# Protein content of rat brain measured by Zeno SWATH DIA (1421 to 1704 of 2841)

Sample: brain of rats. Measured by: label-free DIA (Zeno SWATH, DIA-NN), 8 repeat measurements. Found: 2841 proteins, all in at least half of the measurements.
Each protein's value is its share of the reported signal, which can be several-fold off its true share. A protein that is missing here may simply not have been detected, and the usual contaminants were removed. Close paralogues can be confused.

| gene name | description | amount (ppm) | detected in |
| --- | --- | --- | --- |
| Crat | Carnitine O-acetyltransferase | 73 | 8/8 |
| Fubp1 | Far upstream element-binding protein 1 | 72 | 8/8 |
| Orc4 | Origin recognition complex subunit 4 | 72 | 6/8 |
| Plxna3 | Plexin-A3 | 72 | 8/8 |
| Asah1 | Acid ceramidase | 72 | 8/8 |
| Ralb | Ras-related protein Ral-B | 72 | 8/8 |
| Copb1 | Coatomer subunit beta | 72 | 8/8 |
| Arl1 | ADP-ribosylation factor-like protein 1 | 71 | 8/8 |
| Apod | Apolipoprotein D | 71 | 8/8 |
| Scarb2 | Lysosome membrane protein 2 | 71 | 8/8 |
| Itsn1 | Intersectin-1 | 71 | 8/8 |
| Rapgef4 | Rap guanine nucleotide exchange factor 4 | 71 | 8/8 |
| Bles03 | UPF0696 protein C11orf68 homolog | 71 | 8/8 |
| Pdcd10 | Programmed cell death protein 10 | 71 | 8/8 |
| Bckdha | 2-oxoisovalerate dehydrogenase subunit alpha, mitochondrial | 71 | 8/8 |
| Tmem109 | Voltage-gated monoatomic cation channel TMEM109 | 71 | 8/8 |
| Hdlbp | Vigilin | 71 | 8/8 |
| Apex1 | DNA repair nuclease/redox regulator APEX1 | 71 | 8/8 |
| Pdpk1 | 3-phosphoinositide-dependent protein kinase 1 | 71 | 8/8 |
| Tsc22d1 | TSC22 domain family protein 1 | 70 | 8/8 |
| Sae1 | SUMO-activating enzyme subunit 1 | 70 | 8/8 |
| Slc6a3 | Sodium-dependent dopamine transporter | 70 | 8/8 |
| Atxn10 | Ataxin-10 | 70 | 8/8 |
| Rpl28 | Large ribosomal subunit protein eL28 | 70 | 8/8 |
| Folh1 | Glutamate carboxypeptidase 2 | 69 | 8/8 |
| Itgb1 | Integrin beta-1 | 69 | 8/8 |
| Cops3 | COP9 signalosome complex subunit 3 | 69 | 8/8 |
| Slk | STE20-like serine/threonine-protein kinase | 69 | 8/8 |
| Arl2 | ADP-ribosylation factor-like protein 2 | 69 | 8/8 |
| Sh3glb1 | Endophilin-B1 | 69 | 8/8 |
| Exoc3 | Exocyst complex component 3 | 69 | 8/8 |
| Frrs1l | DOMON domain-containing protein FRRS1L | 69 | 8/8 |
| Prkca | Protein kinase C alpha type | 69 | 8/8 |
| Myh6 | Myosin-6 | 68 | 8/8 |
| Gabrb2 | Gamma-aminobutyric acid receptor subunit beta-2 | 68 | 8/8 |
| Rab1b | Ras-related protein Rab-1B | 68 | 8/8 |
| Padi2 | Protein-arginine deiminase type-2 | 68 | 8/8 |
| Dynll2 | Dynein light chain 2, cytoplasmic | 67 | 8/8 |
| Sord | Sorbitol dehydrogenase | 67 | 8/8 |
| Gmpr | GMP reductase 1 | 67 | 8/8 |
| Exoc7 | Exocyst complex component 7 | 67 | 8/8 |
| D2hgdh | D-2-hydroxyglutarate dehydrogenase, mitochondrial | 67 | 8/8 |
| Ugt8 | 2-hydroxyacylsphingosine 1-beta-galactosyltransferase | 67 | 8/8 |
| Chchd6 | MICOS complex subunit Mic25 | 66 | 8/8 |
| Dnal1 | Dynein axonemal light chain 1 | 66 | 8/8 |
| Anp32b | Acidic leucine-rich nuclear phosphoprotein 32 family member B | 66 | 8/8 |
| Srr | Serine racemase | 66 | 8/8 |
| Khdrbs3 | KH domain-containing, RNA-binding, signal transduction-associated protein 3 | 66 | 8/8 |
| Cpq | Carboxypeptidase Q | 66 | 8/8 |
| Gabbr2 | Gamma-aminobutyric acid type B receptor subunit 2 | 66 | 8/8 |
| Fam136a | Protein FAM136A | 66 | 8/8 |
| Mrpl37 | Large ribosomal subunit protein mL37 | 66 | 8/8 |
| Sult1c2a | Sulfotransferase 1C2A | 65 | 5/8 |
| Trappc1 | Trafficking protein particle complex subunit 1 | 65 | 8/8 |
| Ube2z | Ubiquitin-conjugating enzyme E2 Z | 65 | 8/8 |
| Dnajb11 | DnaJ homolog subfamily B member 11 | 65 | 8/8 |
| Pdk1 | [Pyruvate dehydrogenase (acetyl-transferring)] kinase isozyme 1, mitochondrial | 65 | 8/8 |
| Brsk1 | Serine/threonine-protein kinase BRSK1 | 65 | 8/8 |
| Madd | MAP kinase-activating death domain protein | 65 | 8/8 |
| Faf2 | FAS-associated factor 2 | 65 | 8/8 |
| Timm8b | Mitochondrial import inner membrane translocase subunit Tim8 B | 65 | 8/8 |
| Tmem33 | Transmembrane protein 33 | 65 | 8/8 |
| Lpp | Lipoma-preferred partner homolog | 65 | 8/8 |
| Thoc6 | THO complex subunit 6 homolog | 64 | 7/8 |
| Ptpn23 | Tyrosine-protein phosphatase non-receptor type 23 | 64 | 8/8 |
| Srsf6 | Serine/arginine-rich splicing factor 6 | 64 | 8/8 |
| Epn2 | Epsin-2 | 64 | 8/8 |
| Krt18 | Keratin, type I cytoskeletal 18 | 64 | 8/8 |
| Tmed2 | Transmembrane emp24 domain-containing protein 2 | 64 | 8/8 |
| Scamp1 | Secretory carrier-associated membrane protein 1 | 64 | 8/8 |
| Agpat4 | 1-acyl-sn-glycerol-3-phosphate acyltransferase delta | 64 | 8/8 |
| Nid2 | Nidogen-2 | 64 | 8/8 |
| Src | Proto-oncogene tyrosine-protein kinase Src | 64 | 8/8 |
| Acads | Short-chain specific acyl-CoA dehydrogenase, mitochondrial | 63 | 8/8 |
| Ptpra | Receptor-type tyrosine-protein phosphatase alpha | 63 | 8/8 |
| Mras | Ras-related protein M-Ras | 63 | 8/8 |
| Map2k2 | Dual specificity mitogen-activated protein kinase kinase 2 | 63 | 8/8 |
| Rps29 | Small ribosomal subunit protein uS14 | 63 | 8/8 |
| Manf | Mesencephalic astrocyte-derived neurotrophic factor | 62 | 8/8 |
| Kalrn | Kalirin | 62 | 8/8 |
| Rpl18a | Large ribosomal subunit protein eL20 | 62 | 8/8 |
| Ncln | BOS complex subunit NCLN | 62 | 8/8 |
| Ilf2 | Interleukin enhancer-binding factor 2 | 62 | 8/8 |
| Cpt1a | Carnitine O-palmitoyltransferase 1, liver isoform | 62 | 8/8 |
| Cpd | Carboxypeptidase D | 62 | 8/8 |
| Sacm1l | Phosphatidylinositol-3-phosphatase SAC1 | 62 | 8/8 |
| Eif3b | Eukaryotic translation initiation factor 3 subunit B | 62 | 8/8 |
| Kif1b | Kinesin-like protein KIF1B | 62 | 8/8 |
| Mbnl2 | Muscleblind-like protein 2 | 62 | 8/8 |
| Lamtor1 | Ragulator complex protein LAMTOR1 | 62 | 8/8 |
| Wdr77 | Methylosome protein WDR77 | 62 | 8/8 |
| Adgrl1 | Adhesion G protein-coupled receptor L1 | 62 | 8/8 |
| Brsk2 | Serine/threonine-protein kinase BRSK2 | 62 | 8/8 |
| Vamp7 | Vesicle-associated membrane protein 7 | 62 | 8/8 |
| Rraga | Ras-related GTP-binding protein A | 61 | 8/8 |
| Apmap | Adipocyte plasma membrane-associated protein | 61 | 8/8 |
| Uggt1 | UDP-glucose:glycoprotein glucosyltransferase 1 | 61 | 8/8 |
| Pdlim5 | PDZ and LIM domain protein 5 | 61 | 8/8 |
| Psme2 | Proteasome activator complex subunit 2 | 61 | 8/8 |
| Coro7 | Coronin-7 | 61 | 8/8 |
| Dpp7 | Dipeptidyl peptidase 2 | 61 | 8/8 |
| Clip1 | CAP-Gly domain-containing linker protein 1 | 61 | 8/8 |
| Hspa1a/Hspa1b | Heat shock 70 kDa protein 1A | 61 | 8/8 |
| Nfs1 | Cysteine desulfurase | 61 | 8/8 |
| Hbs1l | HBS1-like protein | 61 | 8/8 |
| Nptxr | Neuronal pentraxin receptor | 61 | 8/8 |
| Sarnp | SAP domain-containing ribonucleoprotein | 61 | 8/8 |
| Strn3 | Striatin-3 | 61 | 8/8 |
| Ap3m1 | AP-3 complex subunit mu-1 | 61 | 8/8 |
| Slc4a1 | Band 3 anion transport protein | 61 | 8/8 |
| Clec2l | C-type lectin domain family 2 member L | 61 | 8/8 |
| Dmac2l | ATP synthase subunit s, mitochondrial | 61 | 8/8 |
| Cnksr2 | Connector enhancer of kinase suppressor of ras 2 | 61 | 8/8 |
| Rasgrf1 | Ras-specific guanine nucleotide-releasing factor 1 | 60 | 8/8 |
| Cpne1 | Copine-1 | 60 | 8/8 |
| Nolc1 | Nucleolar and coiled-body phosphoprotein 1 | 60 | 8/8 |
| Shroom2 | Protein Shroom2 | 60 | 8/8 |
| Gpt | Alanine aminotransferase 1 | 60 | 8/8 |
| Pitpnb | Phosphatidylinositol transfer protein beta isoform | 60 | 8/8 |
| Farp1 | FERM, ARHGEF and pleckstrin domain-containing protein 1 | 60 | 8/8 |
| Caskin1 | Caskin-1 | 60 | 8/8 |
| Gria1 | Glutamate receptor 1 | 60 | 8/8 |
| Necab1 | N-terminal EF-hand calcium-binding protein 1 | 60 | 8/8 |
| Ica1l | Islet cell autoantigen 1-like protein | 60 | 6/8 |
| Asns | Asparagine synthetase [glutamine-hydrolyzing] | 60 | 8/8 |
| Fxr1 | RNA-binding protein FXR1 | 60 | 8/8 |
| Thrap3 | Thyroid hormone receptor-associated protein 3 | 59 | 8/8 |
| Slc30a3 | Probable proton-coupled zinc antiporter SLC30A3 | 59 | 8/8 |
| Tiprl | TIP41-like protein | 59 | 8/8 |
| Ablim2 | Actin-binding LIM protein 2 | 59 | 8/8 |
| Tpp1 | Tripeptidyl-peptidase 1 | 59 | 8/8 |
| Myo5b | Unconventional myosin-Vb | 59 | 8/8 |
| Nup85 | Nuclear pore complex protein Nup85 | 59 | 5/8 |
| Puf60 | Poly(U)-binding-splicing factor PUF60 | 59 | 8/8 |
| Prkar1b | cAMP-dependent protein kinase type I-beta regulatory subunit | 59 | 8/8 |
| Ppp1r2 | Protein phosphatase inhibitor 2 | 59 | 8/8 |
| Fbxo7 | F-box only protein 7 | 59 | 8/8 |
| Aldh1a1 | Aldehyde dehydrogenase 1A1 | 58 | 8/8 |
| Jup | Junction plakoglobin | 58 | 8/8 |
| Abca17 | ATP-binding cassette sub-family A member 17 | 58 | 5/8 |
| Gnai3 | Guanine nucleotide-binding protein G(i) subunit alpha-3 | 58 | 8/8 |
| Fgg | Fibrinogen gamma chain | 58 | 8/8 |
| Ufm1 | Ubiquitin-fold modifier 1 | 58 | 8/8 |
| Hspa13 | Heat shock 70 kDa protein 13 | 58 | 8/8 |
| Lrpap1 | Alpha-2-macroglobulin receptor-associated protein | 58 | 8/8 |
| Gak | Cyclin-G-associated kinase | 58 | 8/8 |
| Selenbp1 | Methanethiol oxidase | 58 | 8/8 |
| Usp2 | Ubiquitin carboxyl-terminal hydrolase 2 | 58 | 7/8 |
| Uchl3 | Ubiquitin carboxyl-terminal hydrolase isozyme L3 | 57 | 8/8 |
| Snx5 | Sorting nexin-5 | 57 | 8/8 |
| Gnl1 | Guanine nucleotide-binding protein-like 1 | 57 | 8/8 |
| Dlgap1 | Disks large-associated protein 1 | 57 | 8/8 |
| Fbl | rRNA 2'-O-methyltransferase fibrillarin | 57 | 8/8 |
| Syt7 | Synaptotagmin-7 | 57 | 8/8 |
| Myo1b | Unconventional myosin-Ib | 57 | 8/8 |
| Gorasp2 | Golgi reassembly-stacking protein 2 | 57 | 8/8 |
| Entpd2 | Ectonucleoside triphosphate diphosphohydrolase 2 | 57 | 8/8 |
| Elp1 | Elongator complex protein 1 | 57 | 8/8 |
| Cyb5b | Cytochrome b5 type B | 57 | 8/8 |
| Vti1b | Vesicle transport through interaction with t-SNAREs homolog 1B | 57 | 8/8 |
| Ppm1f | Protein phosphatase 1F | 57 | 8/8 |
| Ddx4 | Probable ATP-dependent RNA helicase DDX4 | 57 | 8/8 |
| Fkbp8 | Peptidyl-prolyl cis-trans isomerase FKBP8 | 56 | 8/8 |
| Nln | Neurolysin, mitochondrial | 56 | 8/8 |
| Ufd1 | Ubiquitin recognition factor in ER-associated degradation protein 1 | 56 | 8/8 |
| Plcl1 | Inactive phospholipase C-like protein 1 | 56 | 8/8 |
| Tnnt2 | Troponin T, cardiac muscle | 56 | 8/8 |
| Qars1 | Glutamine--tRNA ligase | 56 | 8/8 |
| Ndufaf3 | NADH dehydrogenase [ubiquinone] 1 alpha subcomplex assembly factor 3 | 56 | 8/8 |
| Prxl2b | Prostamide/prostaglandin F synthase | 56 | 8/8 |
| Hmgb2 | High mobility group protein B2 | 56 | 8/8 |
| Snu13 | NHP2-like protein 1 | 56 | 8/8 |
| Pex19 | Peroxisomal biogenesis factor 19 | 56 | 8/8 |
| Mapk8ip3 | C-Jun-amino-terminal kinase-interacting protein 3 | 56 | 8/8 |
| Ntrk2 | BDNF/NT-3 growth factors receptor | 55 | 8/8 |
| Gclm | Glutamate--cysteine ligase regulatory subunit | 55 | 8/8 |
| Hexa | Beta-hexosaminidase subunit alpha | 55 | 8/8 |
| Sec13 | Protein SEC13 homolog | 55 | 8/8 |
| Vgf | Neurosecretory protein VGF | 55 | 8/8 |
| Dnajb6 | DnaJ homolog subfamily B member 6 | 55 | 8/8 |
| Mecp2 | Methyl-CpG-binding protein 2 | 55 | 8/8 |
| Tmod1 | Tropomodulin-1 | 55 | 8/8 |
| Ephx2 | Bifunctional epoxide hydrolase 2 | 55 | 8/8 |
| Arglu1 | Arginine and glutamate-rich protein 1 | 55 | 7/8 |
| Uba3 | NEDD8-activating enzyme E1 catalytic subunit | 55 | 8/8 |
| Abcd3 | ATP-binding cassette sub-family D member 3 | 55 | 8/8 |
| Nenf | Neudesin | 55 | 8/8 |
| S100a4 | Protein S100-A4 | 55 | 8/8 |
| Pdia4 | Protein disulfide-isomerase A4 | 55 | 8/8 |
| Csnk1a1 | Casein kinase I isoform alpha | 55 | 8/8 |
| Nxf1 | Nuclear RNA export factor 1 | 55 | 6/8 |
| Atcay | Caytaxin | 55 | 8/8 |
| Scoc | Short coiled-coil protein | 54 | 8/8 |
| Chp1 | Calcineurin B homologous protein 1 | 54 | 8/8 |
| Fetub | Fetuin-B | 54 | 8/8 |
| Nudt9 | ADP-ribose pyrophosphatase, mitochondrial | 54 | 8/8 |
| Adcy5 | Adenylate cyclase type 5 | 54 | 8/8 |
| Serpinh1 | Serpin H1 | 54 | 8/8 |
| Trim9 | E3 ubiquitin-protein ligase TRIM9 | 54 | 8/8 |
| Gk | Glycerol kinase | 54 | 8/8 |
| Exoc8 | Exocyst complex component 8 | 54 | 8/8 |
| Mark1 | Serine/threonine-protein kinase MARK1 | 54 | 8/8 |
| Th | Tyrosine 3-monooxygenase | 54 | 8/8 |
| Wipi2 | WD repeat domain phosphoinositide-interacting protein 2 | 54 | 8/8 |
| Dtnb | Dystrobrevin beta | 54 | 8/8 |
| Dpy30 | Protein dpy-30 homolog | 54 | 8/8 |
| Trpv2 | Transient receptor potential cation channel subfamily V member 2 | 54 | 8/8 |
| Rbbp9 | Serine hydrolase RBBP9 | 54 | 8/8 |
| Cacnb4 | Voltage-dependent L-type calcium channel subunit beta-4 | 54 | 8/8 |
| Acaa1a | 3-ketoacyl-CoA thiolase A, peroxisomal | 54 | 8/8 |
| Ache | Acetylcholinesterase | 54 | 8/8 |
| Dhcr7 | 7-dehydrocholesterol reductase | 54 | 8/8 |
| Sumo1 | Small ubiquitin-related modifier 1 | 53 | 8/8 |
| Myh11 | Myosin-11 | 53 | 8/8 |
| Ppp1r1a | Protein phosphatase 1 regulatory subunit 1A | 53 | 8/8 |
| Dlgap4 | Disks large-associated protein 4 | 53 | 8/8 |
| Apoh | Beta-2-glycoprotein 1 | 53 | 4/8 |
| Gucy1a2 | Guanylate cyclase soluble subunit alpha-2 | 53 | 8/8 |
| Krt8 | Keratin, type II cytoskeletal 8 | 53 | 8/8 |
| Clstn1 | Calsyntenin-1 | 53 | 8/8 |
| Fgb | Fibrinogen beta chain | 53 | 8/8 |
| Vamp3 | Vesicle-associated membrane protein 3 | 53 | 8/8 |
| Impdh2 | Inosine-5'-monophosphate dehydrogenase 2 | 53 | 8/8 |
| Cend1 | Cell cycle exit and neuronal differentiation protein 1 | 53 | 8/8 |
| Gabrb1 | Gamma-aminobutyric acid receptor subunit beta-1 | 53 | 8/8 |
| Prrt1 | Proline-rich transmembrane protein 1 | 53 | 8/8 |
| Kcna1 | Potassium voltage-gated channel subfamily A member 1 | 53 | 8/8 |
| Stx7 | Syntaxin-7 | 53 | 8/8 |
| Wdr35 | WD repeat-containing protein 35 | 53 | 6/8 |
| Pgrmc2 | Membrane-associated progesterone receptor component 2 | 53 | 8/8 |
| Tfrc | Transferrin receptor protein 1 | 52 | 8/8 |
| Gucy1a1 | Guanylate cyclase soluble subunit alpha-1 | 52 | 8/8 |
| Fga | Fibrinogen alpha chain | 52 | 8/8 |
| Glg1 | Golgi apparatus protein 1 | 52 | 8/8 |
| Tmem38a | Trimeric intracellular cation channel type A | 52 | 8/8 |
| Rapgef2 | Rap guanine nucleotide exchange factor 2 | 52 | 8/8 |
| Pccb | Propionyl-CoA carboxylase beta chain, mitochondrial | 52 | 8/8 |
| Cryl1 | Lambda-crystallin homolog | 52 | 8/8 |
| Eif3h | Eukaryotic translation initiation factor 3 subunit H | 52 | 8/8 |
| Adprh | ADP-ribosylhydrolase ARH1 | 52 | 8/8 |
| Arhgap35 | Rho GTPase-activating protein 35 | 52 | 8/8 |
| Fam131b | Protein FAM131B | 52 | 8/8 |
| Plppr4 | Phospholipid phosphatase-related protein type 4 | 52 | 8/8 |
| Araf | Serine/threonine-protein kinase A-Raf | 52 | 8/8 |
| Aip | AH receptor-interacting protein | 52 | 8/8 |
| Csad | Cysteine sulfinic acid decarboxylase | 52 | 8/8 |
| Abhd16a | Phosphatidylserine lipase ABHD16A | 52 | 8/8 |
| Ahsg | Alpha-2-HS-glycoprotein | 52 | 8/8 |
| Eif3i | Eukaryotic translation initiation factor 3 subunit I | 52 | 8/8 |
| Pdp1 | [Pyruvate dehydrogenase [acetyl-transferring]]-phosphatase 1, mitochondrial | 51 | 8/8 |
| Col1a1 | Collagen alpha-1(I) chain | 51 | 8/8 |
| Pkia | cAMP-dependent protein kinase inhibitor alpha | 51 | 8/8 |
| Coq8b | Atypical kinase COQ8B, mitochondrial | 51 | 8/8 |
| Pmpcb | Mitochondrial-processing peptidase subunit beta | 51 | 8/8 |
| Adi1 | Acireductone dioxygenase | 51 | 6/8 |
| Csnk1d | Casein kinase I isoform delta | 51 | 8/8 |
| Slc6a9 | Sodium- and chloride-dependent glycine transporter 1 | 51 | 8/8 |
| Suox | Sulfite oxidase, mitochondrial | 51 | 8/8 |
| Prune2 | Protein prune homolog 2 | 51 | 8/8 |
| Csnk1g3 | Casein kinase I isoform gamma-3 | 51 | 8/8 |
| Elavl4 | ELAV-like protein 4 | 51 | 8/8 |
| Coq9 | Ubiquinone biosynthesis protein COQ9, mitochondrial | 51 | 8/8 |
| Hibch | 3-hydroxyisobutyryl-CoA hydrolase, mitochondrial | 50 | 8/8 |
| Tfam | Transcription factor A, mitochondrial | 50 | 8/8 |
| Camkk1 | Calcium/calmodulin-dependent protein kinase kinase 1 | 50 | 8/8 |
| Arfgef1 | Brefeldin A-inhibited guanine nucleotide-exchange protein 1 | 50 | 8/8 |
| Fxn | Frataxin, mitochondrial | 50 | 8/8 |
| Sh3kbp1 | SH3 domain-containing kinase-binding protein 1 | 50 | 8/8 |
| Stambp | STAM-binding protein | 50 | 8/8 |
| Pecr | Peroxisomal trans-2-enoyl-CoA reductase | 50 | 8/8 |
| Coq6 | Ubiquinone biosynthesis monooxygenase COQ6, mitochondrial | 50 | 8/8 |
| Cpox | Oxygen-dependent coproporphyrinogen-III oxidase, mitochondrial | 50 | 8/8 |
| Vps25 | Vacuolar protein-sorting-associated protein 25 | 50 | 8/8 |
| Anxa2 | Annexin A2 | 50 | 8/8 |
| Kyat1 | Kynurenine--oxoglutarate transaminase 1 | 50 | 8/8 |
| Sh3gl3 | Endophilin-A3 | 50 | 8/8 |
| Nlgn2 | Neuroligin-2 | 50 | 8/8 |
| Ppp6c | Serine/threonine-protein phosphatase 6 catalytic subunit | 50 | 8/8 |
| Gamt | Guanidinoacetate N-methyltransferase | 50 | 8/8 |
| Mapk9 | Mitogen-activated protein kinase 9 | 49 | 8/8 |
| Acadm | Medium-chain specific acyl-CoA dehydrogenase, mitochondrial | 49 | 8/8 |
| Gstk1 | Glutathione S-transferase kappa 1 | 49 | 8/8 |
| Ero1a | ERO1-like protein alpha | 49 | 8/8 |
| Msrb2 | Methionine-R-sulfoxide reductase B2, mitochondrial | 49 | 8/8 |